# Mus musculus Large ribosomal subunit protein eL20 (Rpl18a) (entries 1 to 267 of 535)

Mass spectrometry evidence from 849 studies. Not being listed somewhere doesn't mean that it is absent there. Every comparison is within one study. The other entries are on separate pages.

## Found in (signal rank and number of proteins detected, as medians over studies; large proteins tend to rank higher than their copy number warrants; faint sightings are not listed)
- pluripotent stem cells — rank 110 of 7000 (1 study)
- cancer-associated fibroblasts — rank 110 of 5500 (1 study)
- KP-1 cells — rank 94 of 3600 (1 study)
- Paneth cells (Mus musculus with Salmonella enterica) — rank 110 of 4600 (1 study)
- J774A.1 cells — rank 91 of 3200 (2 studies, 33 to 150)
- bone marrow inflammatory monocytes — rank 130 of 6700 (1 study)
- posterior presomitic mesoderm — rank 140 of 7400 (1 study)
- anterior presomitic mesoderm — rank 140 of 7500 (1 study)
- tenocytes — rank 130 of 6200 (1 study)
- somites — rank 150 of 7500 (1 study)
- Paneth cells — rank 120 of 4600 (1 study)
- IMG microglial cells — rank 160 of 7700 (2 studies, 110 to 210)
- BMA3.1A7 cells — rank 140 of 5500 (1 study)
- GT1-7 cells — rank 120 of 3700 (1 study)
- J774A.1 cells (Mus musculus with Mycobacterium smegmatis) — rank 40 of 430 (1 study)
- hematopoietic progenitor cells — rank 160 of 6600 (1 study)
- lung adenocarcinoma cells — rank 150 of 5500 (1 study)
- intestinal epithelial cells — rank 180 of 7300 (1 study)
- kidney medullary cells — rank 140 of 4200 (1 study)
- pancreatic cancer cells — rank 180 of 7100 (1 study)
- Th2 cells — rank 180 of 7200 (2 studies, 120 to 250)
- cultured microglia — rank 180 of 7000 (1 study)
- CD8+ T cells — rank 180 of 6500 (15 studies, middle half 140 to 260)
- neural stem cells — rank 140 of 4000 (3 studies, 140 to 300)
- primary myoblasts — rank 170 of 5000 (2 studies, 130 to 210)
- γδT17 cells — rank 190 of 6100 (1 study)
- T-cell blasts — rank 170 of 4100 (1 study)
- blood progenitor cells — rank 240 of 8300 (1 study)
- MutuDC cells — rank 210 of 6400 (1 study)
- BV-2 cells — rank 210 of 6000 (5 studies, 120 to 230)
- immortalized bone marrow-derived macrophages — rank 180 of 4400 (5 studies, 130 to 490)
- peritoneal macrophages — rank 230 of 6800 (1 study)
- cytotoxic T cells — rank 230 of 6600 (5 studies, 200 to 240)
- embryonic fibroblasts — rank 200 of 4800 (26 studies, middle half 170 to 420)
- MEF cells — rank 210 of 5100 (1 study)
- cardiac outflow tract — rank 230 of 6200 (1 study)
- Pfa1 cells — rank 190 of 4100 (1 study)
- thymus — rank 260 of 7800 (3 studies, 230 to 320)
- C2C12 cells — rank 250 of 7200 (1 study)
- naive CD8+ T cells — rank 210 of 4700 (2 studies, 140 to 270)
- CD4+ T cells — rank 240 of 6100 (9 studies, middle half 190 to 420)
- embryonic stem cells — rank 220 of 4900 (26 studies, middle half 160 to 310)
- blastocyst — rank 210 of 4200 (5 studies, 180 to 2800)
- small cell lung cancer cells — rank 240 of 5700 (1 study)
- spinal cord macrophages — rank 300 of 8400 (1 study)
- intestinal organoids — rank 220 of 4600 (3 studies, 160 to 570)
- mIMCD-3 cells — rank 230 of 5100 (2 studies, 200 to 260)
- macrophages — rank 240 of 5500 (2 studies, 180 to 310)
- head — rank 250 of 5800 (1 study)
- MIN6 cells — rank 250 of 5600 (2 studies, 220 to 280)
- lens — rank 190 of 3100 (2 studies, 130 to 240)
- CGR8 cells — rank 260 of 6000 (1 study)
- bone marrow monocytes — rank 220 of 4100 (1 study)
- natural killer cells — rank 240 of 4600 (2 studies, 110 to 360)
- small intestine — rank 290 of 6900 (1 study)
- activated B cells — rank 310 of 7800 (2 studies, 270 to 360)
- pancreas — rank 190 of 2700 (5 studies, 100 to 300)
- LM3 cells — rank 280 of 5800 (1 study)
- dorsal root ganglion — rank 330 of 7900 (3 studies, 310 to 550)
- splenic red pulp macrophages — rank 300 of 6400 (1 study)
- spleen — rank 290 of 6100 (13 studies, middle half 200 to 420)
- liver-recruited macrophages — rank 260 of 4600 (1 study)
- stomach — rank 330 of 7700 (3 studies, 260 to 1500)
- gastruloids — rank 270 of 5000 (1 study)
- retinal progenitor cells — rank 260 of 4700 (1 study)
- CLU177 cells — rank 250 of 4100 (1 study)
- lineage-negative bone marrow cells — rank 250 of 4000 (1 study)
- embryo head — rank 340 of 7400 (1 study)
- neuroblastoma tumor — rank 360 of 8200 (2 studies, 340 to 380)
- Pfa1 embryonic fibroblasts — rank 170 of 1900 (1 study)
- T cells — rank 280 of 5100 (4 studies, 110 to 640)
- calvarial osteoblasts — rank 280 of 4800 (1 study)
- EpH4 cells — rank 180 of 1800 (1 study)
- fetal liver HSPCs — rank 260 of 3800 (1 study)
- marginal zone B cells — rank 300 of 4900 (1 study)
- AML12 cells — rank 270 of 4100 (3 studies, 100 to 440)
- splenic marginal zone B cells — rank 300 of 4900 (1 study)
- KPK cells — rank 260 of 3700 (1 study)
- AML cells — rank 330 of 5600 (1 study)
- RAW264.7 cells — rank 270 of 3800 (6 studies, 180 to 680)
- Hoxb8-FL cells — rank 230 of 2600 (1 study)
- prostate — rank 250 of 3100 (2 studies, 220 to 270)
- induced regulatory T cells — rank 270 of 3800 (1 study)
- Hoxb8 progenitor cells — rank 310 of 4800 (1 study)
- submandibular gland — rank 280 of 3900 (1 study)
- Ba/F3 cells — rank 320 of 4900 (3 studies, 200 to 350)
- lymph node fibroblastic reticular cells — rank 240 of 2800 (1 study)
- bone marrow — rank 240 of 2600 (5 studies, 120 to 300)
- immortalized macrophages — rank 280 of 3400 (2 studies, 140 to 410)
- Hepa 1-6 cells — rank 370 of 6100 (2 studies, 270 to 470)
- fibroblasts — rank 380 of 6400 (2 studies, 260 to 500)
- E0771 cells — rank 380 of 6000 (1 study)
- CT26 cells — rank 230 of 2100 (1 study)
- preCFU-E bone marrow progenitors — rank 330 of 4400 (1 study)
- Neuro-2a cells — rank 360 of 5200 (4 studies, 240 to 600)
- paw skin — rank 420 of 6900 (2 studies, 290 to 540)
- cortical projection neurons — rank 190 of 1400 (1 study)
- colon (Mus musculus with Citrobacter rodentium) — rank 350 of 4700 (1 study)
- lymph node T cells — rank 420 of 7000 (1 study)
- spinal cord neural stem cells — rank 380 of 5400 (1 study)
- B16-F10 cells — rank 440 of 7400 (1 study)
- ileum — rank 310 of 3600 (2 studies, 270 to 350)
- 3T3-L1 adipocytes — rank 280 of 3000 (1 study)
- blood basophils — rank 320 of 3700 (1 study)
- Y1 cells — rank 310 of 3400 (1 study)
- spermatogonia — rank 410 of 5900 (2 studies, 260 to 550)
- peritoneal exudate cells — rank 360 of 4700 (1 study)
- bEnd.3 cells — rank 390 of 5300 (2 studies, 220 to 560)
- lung tumor-derived cells — rank 230 of 1800 (1 study)
- pancreatic epithelial cells — rank 390 of 5400 (1 study)
- neural progenitor cells — rank 260 of 2400 (3 studies, 140 to 260)
- Hoxb8-derived macrophages — rank 390 of 5100 (2 studies, 330 to 450)
- NIH-3T3 cells — rank 350 of 4100 (10 studies, middle half 210 to 440)
- spleen B cells — rank 420 of 5900 (2 studies, 370 to 480)
- mammary tumor cells — rank 290 of 2800 (2 studies, 270 to 310)
- muscle satellite cells — rank 300 of 2700 (1 study)
- LSK hematopoietic stem and progenitor cells — rank 240 of 1500 (1 study)
- glomerular endothelial cells — rank 390 of 4000 (1 study)
- osteoclasts — rank 360 of 3400 (1 study)
- jejunum — rank 460 of 5400 (3 studies, 230 to 490)
- gonadal white adipocytes — rank 550 of 7600 (1 study)
- MH22a cells — rank 510 of 6300 (1 study)
- C2C12 myotubes — rank 390 of 3700 (4 studies, 370 to 490)
- muscle stem cells — rank 500 of 5900 (2 studies, 120 to 880)
- intestinal crypts — rank 400 of 3800 (2 studies, 270 to 530)
- iKras PDAC cells — rank 470 of 5100 (1 study)
- hepatoma cells — rank 620 of 8600 (1 study)
- activated splenocytes — rank 480 of 5000 (1 study)
- cortical cultures — rank 440 of 4200 (1 study)
- primary neurons — rank 480 of 5000 (2 studies, 360 to 600)
- mesangial cells — rank 400 of 3500 (1 study)
- hematopoietic stem cells — rank 270 of 1500 (3 studies, 200 to 940)
- distal colon — rank 530 of 6000 (1 study)
- bone marrow-derived dendritic cells (Mus musculus with Murine coronavirus) — rank 350 of 2600 (1 study)
- adipose tissue — rank 560 of 6500 (1 study)
- cortical cultures (Mus musculus with Human alphaherpesvirus 1) — rank 440 of 4100 (1 study)
- leukemia stem cells — rank 540 of 6100 (2 studies, 96 to 980)
- N9 microglia — rank 550 of 6300 (1 study)
- RAW264.7 cells (Mus musculus with Streptococcus suis) — rank 370 of 2800 (1 study)
- embryo — rank 520 of 5400 (2 studies, 150 to 880)
- thoracic aorta — rank 630 of 7900 (1 study)
- tail tendon — rank 340 of 2300 (1 study)
- preosteoclasts — rank 530 of 5600 (1 study)
- pancreatic islets — rank 530 of 5500 (7 studies, 250 to 850)
- preMegE bone marrow progenitors — rank 470 of 4200 (1 study)
- ML-1 cells — rank 600 of 7000 (1 study)
- back skin dermis — rank 320 of 1900 (1 study)
- proximal colon — rank 570 of 5900 (1 study)
- embryonic cerebral cortex — rank 580 of 6200 (2 studies, 490 to 670)
- bone marrow-derived dendritic cells — rank 400 of 2900 (2 studies)
- hippocampal neurons — rank 640 of 7300 (2 studies, 500 to 770)
- cecum — rank 480 of 4200 (1 study)
- olfactory bulb — rank 540 of 5200 (2 studies, 420 to 670)
- cortical thymic epithelial cells — rank 410 of 2900 (1 study)
- LLC cells — rank 560 of 5500 (1 study)
- gastric epithelial cells — rank 510 of 4400 (1 study)
- lung tumor — rank 540 of 5000 (2 studies, 370 to 720)
- glomeruli — rank 770 of 9700 (1 study)
- MPC3 cells — rank 400 of 2500 (1 study)
- small intestine epithelium — rank 510 of 4200 (2 studies, 440 to 590)
- Purkinje cells — rank 400 of 2600 (1 study)
- bone marrow neutrophils — rank 480 of 3700 (4 studies, 320 to 660)
- muscle-tendon junction — rank 470 of 3400 (1 study)
- splenic CD4+ T cells — rank 330 of 1700 (1 study)
- colon — rank 480 of 3400 (11 studies, middle half 330 to 970)
- bone marrow pro/pre-B cells — rank 530 of 4200 (1 study)
- skin fibroblasts — rank 610 of 5400 (1 study)
- microglia — rank 620 of 5600 (10 studies, middle half 310 to 1800)
- ear dermis — rank 370 of 2000 (1 study)
- forepaw — rank 490 of 3500 (1 study)
- colon epithelium (Mus musculus with Citrobacter rodentium) — rank 670 of 6300 (1 study)
- cardiac endothelial cells — rank 390 of 2100 (1 study)
- reprogrammed hepatocytes — rank 520 of 3800 (1 study)
- lens fiber cells — rank 410 of 2300 (1 study)
- cortical GFP-negative cells — rank 540 of 3900 (2 studies, 530 to 550)
- neural retina — rank 690 of 6200 (2 studies, 540 to 840)
- ileum (Mus musculus with Schistosoma mansoni) — rank 290 of 1100 (1 study)
- hepatocytes — rank 550 of 3900 (5 studies, 130 to 2300)
- reticulocytes — rank 390 of 2000 (1 study)
- intestine — rank 690 of 6000 (4 studies, 470 to 1200)
- colon epithelial cells — rank 610 of 4700 (5 studies, 330 to 860)
- sublingual gland — rank 560 of 3900 (1 study)
- B16 cells — rank 680 of 5600 (1 study)
- ovary — rank 770 of 6900 (2 studies, 720 to 820)
- NCU10K cells — rank 560 of 3600 (1 study)
- skin — rank 480 of 2600 (4 studies, 240 to 790)
- C2C12 myoblasts — rank 390 of 1700 (1 study)
- RIL-175 cells — rank 420 of 1900 (1 study)
- NSC-34 cells — rank 770 of 6300 (1 study)
- granulosa cells — rank 550 of 3200 (1 study)
- 8-cell embryo — rank 480 of 2400 (3 studies, 440 to 720)
- liver — rank 680 of 4600 (92 studies, middle half 530 to 840)
- naive CD4+ T cells — rank 630 of 3800 (3 studies, 210 to 710)
- back skin — rank 610 of 3600 (1 study)
- cortical neurons — rank 740 of 5200 (8 studies, middle half 260 to 1300)
- blood myeloid cells — rank 800 of 6000 (1 study)
- tibialis anterior muscle — rank 460 of 2000 (3 studies, 420 to 690)
- colonic mucus — rank 410 of 1500 (1 study)
- pericytes — rank 740 of 5000 (1 study)
- bone marrow-derived macrophages (Mus musculus with Mycobacterium avium) — rank 480 of 2100 (1 study)
- cortico-hippocampal neurons — rank 660 of 3800 (1 study)
- Hoxb8-derived neutrophils — rank 660 of 3900 (1 study)
- brown adipose tissue — rank 700 of 4300 (11 studies, middle half 660 to 1000)
- peritoneal mast cells — rank 740 of 4700 (1 study)
- alveolar macrophages — rank 690 of 4000 (1 study)
- kidney — rank 780 of 5100 (24 studies, middle half 640 to 1100)
- hippocampal CA pyramidal cell layer — rank 680 of 3800 (1 study)
- cerebellum — rank 740 of 4500 (10 studies, middle half 640 to 1200)
- kidney glomerulus — rank 1000 of 8800 (1 study)
- pulmonary artery smooth muscle cells — rank 520 of 2200 (1 study)
- pancreatic cancer organoids — rank 800 of 5100 (1 study)
- testis — rank 840 of 5500 (8 studies, middle half 410 to 1400)
- MII oocytes — rank 820 of 5200 (3 studies, 700 to 860)
- mast cells — rank 920 of 6600 (1 study)
- bone marrow-derived macrophages — rank 680 of 3600 (13 studies, middle half 480 to 720)
- activated CD4+ T cells — rank 780 of 4600 (2 studies, 760 to 800)
- subcutaneous white adipose tissue — rank 910 of 6100 (3 studies, 740 to 2800)
- abscess interface (Mus musculus with Staphylococcus aureus) — rank 550 of 2200 (1 study)
- spleen T cells — rank 680 of 3300 (1 study)
- PMJ2-R cells — rank 230 of 370 (1 study)
- round spermatids — rank 930 of 6100 (2 studies, 910 to 950)
- alveolar type 2 cells — rank 730 of 3700 (1 study)
- spermatocytes — rank 1000 of 7000 (1 study)
- activated T cells — rank 570 of 2300 (1 study)
- TtT/GF cells — rank 530 of 2000 (1 study)
- cerebral microvessels — rank 580 of 2300 (1 study)
- late 1-cell embryo — rank 880 of 5200 (2 studies, 710 to 1000)
- oocytes — rank 550 of 2000 (7 studies, 240 to 1000)
- neocortex — rank 880 of 5100 (1 study)
- germinal vesicle oocytes — rank 760 of 3800 (2 studies, 580 to 940)
- glomerulus — rank 810 of 4200 (5 studies, 170 to 2900)
- skeletal muscle — rank 730 of 3300 (13 studies, middle half 590 to 880)
- extensor digitorum longus muscle — rank 740 of 3400 (2 studies, 600 to 890)
- brain endothelial cells — rank 840 of 4300 (5 studies, 620 to 1700)
- lung — rank 940 of 5400 (20 studies, middle half 620 to 1200)
- cultured hippocampal neurons — rank 860 of 4400 (1 study)
- morula — rank 640 of 2400 (4 studies, 290 to 1700)
- synovial fluid — rank 580 of 2000 (1 study)
- heart — rank 830 of 3900 (29 studies, middle half 700 to 1100)
- colon crypt stem cells — rank 530 of 1600 (1 study)
- cortical astrocytes — rank 820 of 3900 (2 studies, 380 to 1300)
- pre-B cells — rank 730 of 3000 (2 studies, 200 to 1300)
- ventral tegmental area — rank 760 of 3200 (1 study)
- late 2-cell embryo — rank 970 of 5200 (2 studies, 890 to 1100)
- hippocampal graft (Homo sapiens with Mus musculus) — rank 1200 of 7600 (1 study)
- kidney tubules — rank 1100 of 6100 (2 studies, 1000 to 1100)
- right ventricle — rank 940 of 4800 (4 studies, 740 to 1600)
- nucleus pulposus — rank 890 of 4300 (1 study)
- spinal cord — rank 800 of 3400 (4 studies, 660 to 970)
- oocytes and preimplantation embryos — rank 710 of 2600 (1 study)
- podocytes — rank 1000 of 5500 (2 studies, 390 to 1700)
- left atrium — rank 1000 of 5300 (2 studies, 910 to 1100)
- left ventricle — rank 960 of 4700 (6 studies, 660 to 1700)
- gastrocnemius muscle — rank 790 of 3100 (6 studies, 310 to 1200)
- right atrium — rank 1100 of 5500 (2 studies, 1000 to 1100)
- primary hepatocytes — rank 1000 of 4900 (2 studies, 340 to 1700)
- MC3T3 cells — rank 320 of 480 (1 study)
- cornea (Mus musculus with Homo sapiens) — rank 420 of 830 (1 study)
- astrocytes — rank 1200 of 6800 (2 studies)
- brainstem — rank 1000 of 5000 (2 studies, 600 to 1500)
- calvaria — rank 1000 of 4600 (1 study)
- B cells — rank 1200 of 6000 (3 studies, 610 to 1600)
- kidney (Mus musculus with Mouse kidney parvovirus) — rank 690 of 2100 (1 study)
- visceral adipose tissue — rank 1400 of 8700 (1 study)
- epididymal white adipose tissue — rank 1000 of 4800 (5 studies, 700 to 1100)
- retina — rank 1000 of 4400 (13 studies, middle half 770 to 1100)
- forebrain excitatory neurons — rank 1000 of 4700 (1 study)